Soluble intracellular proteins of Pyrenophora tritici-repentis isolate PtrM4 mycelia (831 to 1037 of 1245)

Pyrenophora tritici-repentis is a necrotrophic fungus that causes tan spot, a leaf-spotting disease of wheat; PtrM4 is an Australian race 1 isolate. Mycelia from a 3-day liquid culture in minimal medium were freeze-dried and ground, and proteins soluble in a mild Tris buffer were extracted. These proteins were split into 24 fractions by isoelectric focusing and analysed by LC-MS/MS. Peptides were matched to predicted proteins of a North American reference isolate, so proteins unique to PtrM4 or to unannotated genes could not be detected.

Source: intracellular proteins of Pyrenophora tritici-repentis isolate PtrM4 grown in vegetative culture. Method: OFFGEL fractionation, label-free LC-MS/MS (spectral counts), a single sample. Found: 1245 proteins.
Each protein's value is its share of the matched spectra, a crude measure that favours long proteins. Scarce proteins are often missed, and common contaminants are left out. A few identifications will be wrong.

Pyrenophora tritici-repentis serine/threonine-protein phosphatase PP2A catalytic subunit (330 aa) (PTRT_09022): 0.015%; Pyrenophora tritici-repentis conserved hypothetical protein (387 aa) (PTRT_08918): 0.015%; Pyrenophora tritici-repentis kynureninase (518 aa) (PTRT_08688): 0.015%; Pyrenophora tritici-repentis conserved hypothetical protein (198 aa) (PTRT_06163): 0.015%; Pyrenophora tritici-repentis sulfite oxidase, mitochondrial precursor (553 aa) (PTRT_09563): 0.015%; Pyrenophora tritici-repentis succinate dehydrogenase flavoprotein subunit, mitochondrial precursor (648 aa) (PTRT_08112): 0.015%; Pyrenophora tritici-repentis conserved hypothetical protein (123 aa) (PTRT_00168): 0.015%; Pyrenophora tritici-repentis conserved hypothetical protein (314 aa) (PTRT_04411): 0.015%; Pyrenophora tritici-repentis conserved hypothetical protein (506 aa) (PTRT_10225): 0.015%; Pyrenophora tritici-repentis conserved hypothetical protein (1385 aa) (PTRT_09243): 0.015%; Pyrenophora tritici-repentis ADP-ribosylation factor GTPase-activating protein 1 (425 aa) (PTRT_09623): 0.015%; Pyrenophora tritici-repentis coronin-6 (612 aa) (PTRT_09475): 0.015%; Pyrenophora tritici-repentis ABC transporter CDR4 (1939 aa) (PTRT_11223): 0.014%; Pyrenophora tritici-repentis DNA-directed RNA polymerases I (147 aa) (PTRT_09058): 0.014%; Pyrenophora tritici-repentis uracil-5-carboxylate decarboxylase (363 aa) (PTRT_09953): 0.014%; Pyrenophora tritici-repentis hexokinase (484 aa) (PTRT_11449): 0.014%; Pyrenophora tritici-repentis bli-3 protein (205 aa) (PTRT_11625): 0.014%; Pyrenophora tritici-repentis oxysterol binding protein (530 aa) (PTRT_10688): 0.014%; Pyrenophora tritici-repentis hypothetical protein (1007 aa) (PTRT_08738): 0.014%; Pyrenophora tritici-repentis microsomal cytochrome b5 (136 aa) (PTRT_06622): 0.014%; Pyrenophora tritici-repentis phenol 2-monooxygenase (632 aa) (PTRT_00524): 0.014%; Pyrenophora tritici-repentis dihydroxy-acid dehydratase (569 aa) (PTRT_10719): 0.014%; Pyrenophora tritici-repentis 6,7-dimethyl-8-ribityllumazine synthase (208 aa) (PTRT_08746): 0.014%; Pyrenophora tritici-repentis riboflavin biosynthesis protein ribAB (257 aa) (PTRT_01534): 0.014%; Pyrenophora tritici-repentis chitin binding protein (511 aa) (PTRT_08489): 0.014%; Pyrenophora tritici-repentis para-nitrobenzyl esterase (543 aa) (PTRT_07677): 0.014%; Pyrenophora tritici-repentis conserved hypothetical protein (3008 aa) (PTRT_07003): 0.014%; Pyrenophora tritici-repentis L-aminoadipate-semialdehyde dehydrogenase (1180 aa) (PTRT_05643): 0.014%.
Pyrenophora tritici-repentis conserved hypothetical protein (435 aa) (PTRT_04663): 0.014%; Pyrenophora tritici-repentis reduced viability upon starvation protein 167 (426 aa) (PTRT_09726): 0.014%; Pyrenophora tritici-repentis conserved hypothetical protein (531 aa) (PTRT_02130): 0.014%; Pyrenophora tritici-repentis WSC domain containing protein (492 aa) (PTRT_10980): 0.014%; Pyrenophora tritici-repentis NAD-binding Rossmann fold oxidoreductase family protein (371 aa) (PTRT_10397): 0.014%; Pyrenophora tritici-repentis transcription elongation factor spt5 (1021 aa) (PTRT_07456): 0.014%; Pyrenophora tritici-repentis eukaryotic translation initiation factor 4E (256 aa) (PTRT_07461): 0.014%; Pyrenophora tritici-repentis conserved hypothetical protein (185 aa) (PTRT_05084): 0.014%; Pyrenophora tritici-repentis uroporphyrinogen decarboxylase (366 aa) (PTRT_07804): 0.014%; Pyrenophora tritici-repentis phenol 2-monooxygenase (625 aa) (PTRT_07702): 0.014%; Pyrenophora tritici-repentis carboxypeptidase cpdS precursor (549 aa) (PTRT_00289): 0.014%; Pyrenophora tritici-repentis serine/threonine-protein kinase shk2 (839 aa) (PTRT_00979): 0.014%; Pyrenophora tritici-repentis chitin synthase regulator 3 (815 aa) (PTRT_06261): 0.014%; Pyrenophora tritici-repentis myosin IC heavy chain (1229 aa) (PTRT_07644): 0.014%; Pyrenophora tritici-repentis conserved hypothetical protein (232 aa) (PTRT_08899): 0.014%; Pyrenophora tritici-repentis 60S ribosomal protein L36 (107 aa) (PTRT_08757): 0.014%; Pyrenophora tritici-repentis conserved hypothetical protein (296 aa) (PTRT_10372): 0.014%; Pyrenophora tritici-repentis choline dehydrogenase (647 aa) (PTRT_08512): 0.014%; Pyrenophora tritici-repentis inositol monophosphatase 1 (Inositol-1(or 4)-monophosphatase 1) (312 aa) (PTRT_08422): 0.014%; Pyrenophora tritici-repentis acetyltransferase, GNAT family (166 aa) (PTRT_07410): 0.014%; Pyrenophora tritici-repentis 26S proteasome non-ATPase regulatory subunit 13 (384 aa) (PTRT_03290): 0.014%; Pyrenophora tritici-repentis prolyl-tRNA synthetase 2 (563 aa) (PTRT_08880): 0.014%; Pyrenophora tritici-repentis conserved hypothetical protein (291 aa) (PTRT_08462): 0.014%; Pyrenophora tritici-repentis conserved hypothetical protein (264 aa) (PTRT_00078): 0.014%; Pyrenophora tritici-repentis 3-phytase A precursor (558 aa) (PTRT_04455): 0.014%; Pyrenophora tritici-repentis myo-inositol-1(or 4)-monophosphatase (156 aa) (PTRT_04138): 0.014%; Pyrenophora tritici-repentis ATP-dependent RNA helicase mss116, mitochondrial precursor (680 aa) (PTRT_01623): 0.014%; Pyrenophora tritici-repentis conserved hypothetical protein (836 aa) (PTRT_00589): 0.014%.
Pyrenophora tritici-repentis uracil phosphoribosyltransferase (246 aa) (PTRT_00996): 0.014%; Pyrenophora tritici-repentis histidine biosynthesis trifunctional protein (875 aa) (PTRT_04659): 0.012%; Pyrenophora tritici-repentis beta-1,3-glucanase (329 aa) (PTRT_02454): 0.012%; Pyrenophora tritici-repentis epoxide hydrolase 1 (399 aa) (PTRT_10343): 0.012%; Pyrenophora tritici-repentis conserved hypothetical protein (410 aa) (PTRT_09298): 0.012%; Pyrenophora tritici-repentis conserved hypothetical protein (284 aa) (PTRT_06377): 0.012%; Pyrenophora tritici-repentis conserved hypothetical protein (268 aa) (PTRT_05975): 0.012%; Pyrenophora tritici-repentis 3'-phosphoadenosine 5'-phosphatase isoform A (137 aa) (PTRT_04137): 0.012%; Pyrenophora tritici-repentis cell pattern formation-associated protein stuA (629 aa) (PTRT_01883): 0.012%; Pyrenophora tritici-repentis centromere/microtubule-binding protein CBF5 (500 aa) (PTRT_00959): 0.012%; Pyrenophora tritici-repentis serine/threonine-protein kinase bur1 (561 aa) (PTRT_00641): 0.012%; Pyrenophora tritici-repentis arabinogalactan endo-1,4-beta-galactosidase (200 aa) (PTRT_05299): 0.012%; Pyrenophora tritici-repentis dipeptidyl aminopeptidase B (881 aa) (PTRT_07545): 0.012%; Pyrenophora tritici-repentis peroxisomal multifunctional enzyme type 2 (313 aa) (PTRT_08164): 0.012%; Pyrenophora tritici-repentis bacilysin biosynthesis oxidoreductase bacC (276 aa) (PTRT_05411): 0.012%; Pyrenophora tritici-repentis GTP-binding protein yptV1 (209 aa) (PTRT_03498): 0.012%; Pyrenophora tritici-repentis glutathione S-transferase Gst3 (300 aa) (PTRT_01947): 0.012%; Pyrenophora tritici-repentis pyridoxine biosynthesis protein PDX1 (308 aa) (PTRT_01083): 0.012%; Pyrenophora tritici-repentis glycosyl transferase family protein (316 aa) (PTRT_09997): 0.012%; Pyrenophora tritici-repentis conserved hypothetical protein (354 aa) (PTRT_00670): 0.012%; Pyrenophora tritici-repentis myosin light polypeptide 6 (158 aa) (PTRT_11326): 0.012%; Pyrenophora tritici-repentis coatomer subunit delta (505 aa) (PTRT_10202): 0.012%; Pyrenophora tritici-repentis hypothetical protein (324 aa) (PTRT_09912): 0.012%; Pyrenophora tritici-repentis chorismate mutase (267 aa) (PTRT_09142): 0.012%; Pyrenophora tritici-repentis conserved hypothetical protein (143 aa) (PTRT_01924): 0.012%; Pyrenophora tritici-repentis GTP-binding protein 128up (372 aa) (PTRT_00241): 0.012%; Pyrenophora tritici-repentis beta-xylosidase (Exo-beta-(1,4)-xylanase) (330 aa) (PTRT_02624): 0.012%; Pyrenophora tritici-repentis gamma-glutamyltranspeptidase 1 precursor (575 aa) (PTRT_02864): 0.012%.
Pyrenophora tritici-repentis alcohol dehydrogenase 1 (367 aa) (PTRT_09342): 0.012%; Pyrenophora tritici-repentis superoxide dismutase 1 copper chaperone (229 aa) (PTRT_08178): 0.012%; Pyrenophora tritici-repentis protein phosphatase 2A regulatory B subunit (488 aa) (PTRT_08110): 0.012%; Pyrenophora tritici-repentis conserved hypothetical protein (220 aa) (PTRT_10911): 0.012%; Pyrenophora tritici-repentis conserved hypothetical protein (2348 aa) (PTRT_01121): 0.012%; Pyrenophora tritici-repentis NAD synthetase 1 (730 aa) (PTRT_02392): 0.012%; Pyrenophora tritici-repentis pre-mRNA-processing factor 39 (565 aa) (PTRT_02863): 0.012%; Pyrenophora tritici-repentis homoaconitase, mitochondrial precursor (838 aa) (PTRT_03725): 0.012%; Pyrenophora tritici-repentis catalase A (741 aa) (PTRT_04744): 0.012%; Pyrenophora tritici-repentis heterogeneous nuclear ribonucleoprotein D0 (443 aa) (PTRT_11443): 0.012%; Pyrenophora tritici-repentis conserved hypothetical protein (281 aa) (PTRT_09229): 0.012%; Pyrenophora tritici-repentis conserved hypothetical protein (163 aa) (PTRT_08325): 0.012%; Pyrenophora tritici-repentis deoxyribose-phosphate aldolase (397 aa) (PTRT_07110): 0.012%; Pyrenophora tritici-repentis conserved hypothetical protein (257 aa) (PTRT_05585): 0.012%; Pyrenophora tritici-repentis conserved hypothetical protein (403 aa) (PTRT_11418): 0.012%; Pyrenophora tritici-repentis conserved hypothetical protein (217 aa) (PTRT_01337): 0.011%; Pyrenophora tritici-repentis hypothetical protein (325 aa) (PTRT_01070): 0.011%; Pyrenophora tritici-repentis conserved hypothetical protein (123 aa) (PTRT_01221): 0.011%; Pyrenophora tritici-repentis conserved hypothetical protein (236 aa) (PTRT_02033): 0.011%; Pyrenophora tritici-repentis 40S ribosomal protein S23 (146 aa) (PTRT_04159): 0.011%; Pyrenophora tritici-repentis golgi transport protein Sly (666 aa) (PTRT_01408): 0.011%; Pyrenophora tritici-repentis conserved hypothetical protein (228 aa) (PTRT_02338): 0.011%; Pyrenophora tritici-repentis metal-activated pyridoxal enzyme (379 aa) (PTRT_05315): 0.011%; Pyrenophora tritici-repentis conserved hypothetical protein (181 aa) (PTRT_05469): 0.011%; Pyrenophora tritici-repentis mannan endo-1,6-alpha-mannosidase DCW1 precursor (450 aa) (PTRT_05650): 0.011%; Pyrenophora tritici-repentis reticulon-4-interacting protein 1, mitochondrial precursor (347 aa) (PTRT_06594): 0.011%; Pyrenophora tritici-repentis peroxiredoxin TSA1 (225 aa) (PTRT_07370): 0.011%; Pyrenophora tritici-repentis aromatic amino acid aminotransferase 1 (540 aa) (PTRT_07567): 0.011%.
Pyrenophora tritici-repentis dihydroorotase (241 aa) (PTRT_02281): 0.011%; Pyrenophora tritici-repentis dipeptidase 1 precursor (402 aa) (PTRT_08779): 0.011%; Pyrenophora tritici-repentis metallo-beta-lactamase superfamily protein (325 aa) (PTRT_04440): 0.011%; Pyrenophora tritici-repentis acetylxylan esterase precursor (452 aa) (PTRT_04959): 0.011%; Pyrenophora tritici-repentis methyltransferase MppJ (341 aa) (PTRT_11822): 0.011%; Pyrenophora tritici-repentis 1,3-beta-glucanosyltransferase gel1 precursor (453 aa) (PTRT_10983): 0.011%; Pyrenophora tritici-repentis cystathionine gamma-synthase (O-succinylhomoserine (thiol)-lyase) (449 aa) (PTRT_10108): 0.011%; Pyrenophora tritici-repentis conserved hypothetical protein (121 aa) (PTRT_08857): 0.011%; Pyrenophora tritici-repentis hypothetical protein (196 aa) (PTRT_08370): 0.011%; Pyrenophora tritici-repentis hypothetical protein (283 aa) (PTRT_06316): 0.011%; Pyrenophora tritici-repentis chaperone protein dnaJ (421 aa) (PTRT_11669): 0.011%; Pyrenophora tritici-repentis conserved hypothetical protein (350 aa) (PTRT_10411): 0.011%; Pyrenophora tritici-repentis conserved hypothetical protein (332 aa) (PTRT_10068): 0.011%; Pyrenophora tritici-repentis choline dehydrogenase (578 aa) (PTRT_08992): 0.011%; Pyrenophora tritici-repentis mitotic checkpoint protein BUB3 (344 aa) (PTRT_09042): 0.011%; Pyrenophora tritici-repentis splicing factor U2AF 65 kDa subunit (573 aa) (PTRT_08068): 0.011%; Pyrenophora tritici-repentis beta-xylosidase (762 aa) (PTRT_07674): 0.011%; Pyrenophora tritici-repentis conserved hypothetical protein (293 aa) (PTRT_07196): 0.011%; Pyrenophora tritici-repentis predicted protein (295 aa) (PTRT_06505): 0.011%; Pyrenophora tritici-repentis 3-ketoacyl-CoA thiolase B (414 aa) (PTRT_08516): 0.011%; Pyrenophora tritici-repentis methionyl-tRNA synthetase (638 aa) (PTRT_04227): 0.011%; Pyrenophora tritici-repentis aminomethyltransferase, mitochondrial precursor (366 aa) (PTRT_00657): 0.011%; Pyrenophora tritici-repentis peptidase S41 family protein (760 aa) (PTRT_04040): 0.011%; Pyrenophora tritici-repentis DNAJ domain containing protein (729 aa) (PTRT_00280): 0.011%; Pyrenophora tritici-repentis conserved hypothetical protein (161 aa) (PTRT_10119): 0.011%; Pyrenophora tritici-repentis adaptin ear-binding coat-associated protein 2 (285 aa) (PTRT_08898): 0.011%; Pyrenophora tritici-repentis conserved hypothetical protein (153 aa) (PTRT_07745): 0.011%; Pyrenophora tritici-repentis conserved hypothetical protein (289 aa) (PTRT_07719): 0.011%.
Pyrenophora tritici-repentis DlpA domain containing protein (238 aa) (PTRT_01521): 0.011%; Pyrenophora tritici-repentis conserved hypothetical protein (218 aa) (PTRT_06649): 0.011%; Pyrenophora tritici-repentis conserved hypothetical protein (224 aa) (PTRT_06448): 0.011%; Pyrenophora tritici-repentis acetamidase (533 aa) (PTRT_06791): 0.011%; Pyrenophora tritici-repentis glucosidase I (814 aa) (PTRT_04008): 0.011%; Pyrenophora tritici-repentis conserved hypothetical protein (2320 aa) (PTRT_02030): 0.011%; Pyrenophora tritici-repentis negative regulator of differentiation 1 (828 aa) (PTRT_09392): 0.011%; Pyrenophora tritici-repentis epsin-3 (508 aa) (PTRT_10106): 0.011%; Pyrenophora tritici-repentis 3-phytase B precursor (474 aa) (PTRT_10143): 0.011%; Pyrenophora tritici-repentis formyltetrahydrofolate deformylase hydrolase (283 aa) (PTRT_00311): 0.0091%; Pyrenophora tritici-repentis predicted protein (335 aa) (PTRT_11181): 0.0091%; Pyrenophora tritici-repentis coatomer subunit beta (957 aa) (PTRT_11397): 0.0091%; Pyrenophora tritici-repentis succinyl-CoA ligase beta-chain (444 aa) (PTRT_08518): 0.0091%; Pyrenophora tritici-repentis aspartyl aminopeptidase (506 aa) (PTRT_06910): 0.0091%; Pyrenophora tritici-repentis Xaa-Pro dipeptidase (595 aa) (PTRT_01084): 0.0091%; Pyrenophora tritici-repentis short chain dehydrogenase (267 aa) (PTRT_00338): 0.0091%; Pyrenophora tritici-repentis conserved hypothetical protein (186 aa) (PTRT_07743): 0.0091%; Pyrenophora tritici-repentis leupeptin-inactivating enzyme 1 precursor (515 aa) (PTRT_09020): 0.0091%; Pyrenophora tritici-repentis conserved hypothetical protein (247 aa) (PTRT_09954): 0.0091%; Pyrenophora tritici-repentis dienelactone hydrolase (413 aa) (PTRT_10456): 0.0091%; Pyrenophora tritici-repentis chitinase 18-4 (457 aa) (PTRT_09094): 0.0091%; Pyrenophora tritici-repentis eukaryotic peptide chain release factor subunit 1 (439 aa) (PTRT_00991): 0.0091%; Pyrenophora tritici-repentis betaine aldehyde dehydrogenase (520 aa) (PTRT_03156): 0.0091%; Pyrenophora tritici-repentis expression library immunization antigen 1 (219 aa) (PTRT_05379): 0.0091%; Pyrenophora tritici-repentis conserved hypothetical protein (253 aa) (PTRT_05519): 0.0091%; Pyrenophora tritici-repentis HIT domain containing protein (342 aa) (PTRT_06230): 0.0091%; Pyrenophora tritici-repentis conserved hypothetical protein (142 aa) (PTRT_07620): 0.0091%; Pyrenophora tritici-repentis ATP-dependent RNA helicase eIF4A (397 aa) (PTRT_07750): 0.0091%.
Pyrenophora tritici-repentis proteasome subunit beta type-3 (206 aa) (PTRT_08714): 0.0091%; Pyrenophora tritici-repentis cleavage and polyadenylation specificity factor subunit 5 (262 aa) (PTRT_11035): 0.0091%; Pyrenophora tritici-repentis AP-2 complex subunit mu (446 aa) (PTRT_11063): 0.0091%; Pyrenophora tritici-repentis conserved hypothetical protein (117 aa) (PTRT_11105): 0.0091%; Pyrenophora tritici-repentis mitogen-activated protein kinase (353 aa) (PTRT_11577): 0.0091%; Pyrenophora tritici-repentis DEAD/DEAH box helicase (1775 aa) (PTRT_10886): 0.0091%; Pyrenophora tritici-repentis conserved hypothetical protein (119 aa) (PTRT_05369): 0.0091%; Pyrenophora tritici-repentis pre-mRNA splicing factor (2226 aa) (PTRT_07941): 0.0091%; Pyrenophora tritici-repentis isochorismatase family protein (319 aa) (PTRT_09285): 0.0091%; Pyrenophora tritici-repentis conidial yellow pigment biosynthesis polyketide synthase (2107 aa) (PTRT_03323): 0.0091%; Pyrenophora tritici-repentis conserved hypothetical protein (320 aa) (PTRT_04286): 0.0091%; Pyrenophora tritici-repentis beta-glucosidase (481 aa) (PTRT_04473): 0.0091%; Pyrenophora tritici-repentis threonyl-tRNA synthetase (769 aa) (PTRT_06305): 0.0091%; Pyrenophora tritici-repentis fructosyl-amino acid oxidase (433 aa) (PTRT_06356): 0.0091%; Pyrenophora tritici-repentis hypothetical protein (757 aa) (PTRT_06459): 0.0091%; Pyrenophora tritici-repentis conserved hypothetical protein (487 aa) (PTRT_06147): 0.0091%; Pyrenophora tritici-repentis cystathionine gamma-lyase (412 aa) (PTRT_07627): 0.0091%; Pyrenophora tritici-repentis hypothetical protein (289 aa) (PTRT_08559): 0.0091%; Pyrenophora tritici-repentis 3-hydroxyisobutyrate dehydrogenase, mitochondrial precursor (299 aa) (PTRT_08832): 0.0091%; Pyrenophora tritici-repentis norsolorinic acid reductase (385 aa) (PTRT_09158): 0.0091%; Pyrenophora tritici-repentis conserved hypothetical protein (489 aa) (PTRT_07105): 0.0091%; Pyrenophora tritici-repentis conserved hypothetical protein (84 aa) (PTRT_05441): 0.0091%; Pyrenophora tritici-repentis threonine dehydratase catabolic (383 aa) (PTRT_00290): 0.0091%; Pyrenophora tritici-repentis hypothetical protein (114 aa) (PTRT_03759): 0.0091%; Pyrenophora tritici-repentis golgi reassembly stacking protein 1 (344 aa) (PTRT_03298): 0.0091%; Pyrenophora tritici-repentis hypothetical protein (128 aa) (PTRT_03086): 0.0091%; Pyrenophora tritici-repentis conserved hypothetical protein (242 aa) (PTRT_02276): 0.0091%; Pyrenophora tritici-repentis agmatinase, mitochondrial precursor (398 aa) (PTRT_00944): 0.0091%.
Pyrenophora tritici-repentis conserved hypothetical protein (178 aa) (PTRT_01395): 0.0091%; Pyrenophora tritici-repentis mannosyl-oligosaccharide 1,2-alpha-mannosidase precursor (518 aa) (PTRT_00082): 0.0091%; Pyrenophora tritici-repentis alpha-arabinofuranosidase II (369 aa) (PTRT_11560): 0.0091%; Pyrenophora tritici-repentis conserved hypothetical protein (695 aa) (PTRT_03052): 0.0076%; Pyrenophora tritici-repentis endo alpha-1,4 polygalactosaminidase precusor (346 aa) (PTRT_04738): 0.0076%; Pyrenophora tritici-repentis hypothetical protein (637 aa) (PTRT_04818): 0.0076%; Pyrenophora tritici-repentis small nuclear ribonucleoprotein Sm D3 (119 aa) (PTRT_05521): 0.0076%; Pyrenophora tritici-repentis hypothetical protein (458 aa) (PTRT_06289): 0.0076%; Pyrenophora tritici-repentis monothiol glutaredoxin-4 (282 aa) (PTRT_08074): 0.0076%; Pyrenophora tritici-repentis mitochondrial-processing peptidase subunit beta (470 aa) (PTRT_04456): 0.0076%; Pyrenophora tritici-repentis conserved hypothetical protein (228 aa) (PTRT_03626): 0.0076%.